5564694 – Uncharacterized protein, Aedes aegypti [A0A6I8U8Z2]

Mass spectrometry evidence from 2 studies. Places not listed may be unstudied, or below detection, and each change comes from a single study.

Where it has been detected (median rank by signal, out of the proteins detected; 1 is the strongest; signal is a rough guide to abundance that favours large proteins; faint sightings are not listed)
- embryo (Aedes aegypti with Wolbachia pipientis) | #550 of 1000 (1 study)

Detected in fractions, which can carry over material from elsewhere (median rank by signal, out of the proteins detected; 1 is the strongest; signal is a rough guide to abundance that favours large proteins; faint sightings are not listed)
- ovarian follicle, eggshell | #8 of 220 (1 study)

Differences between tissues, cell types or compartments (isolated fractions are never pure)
- Aedes aegypti; early embryo vs testis: quantified only in embryo (n=3)